Pseudomonas aeruginosa Possible Type II restriction enzyme, methylase subunit (PA14_15580) [A0A0H2ZF76]

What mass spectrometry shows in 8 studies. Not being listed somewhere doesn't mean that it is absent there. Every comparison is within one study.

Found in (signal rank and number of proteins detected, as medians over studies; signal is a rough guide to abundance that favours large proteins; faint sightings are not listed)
cultured cells — no. 880 of 2600 (7 studies, 490 to 1100)

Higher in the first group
Pseudomonas aeruginosa UCBPP-PA14 cells in MOPS minimal medium; nutrient-replete growth vs 48 h nitrogen starvation: 2-fold (n=4)
Pseudomonas aeruginosa PA14 liquid cultures; 3 h vs 1 h of growth: 1.8-fold (n=4)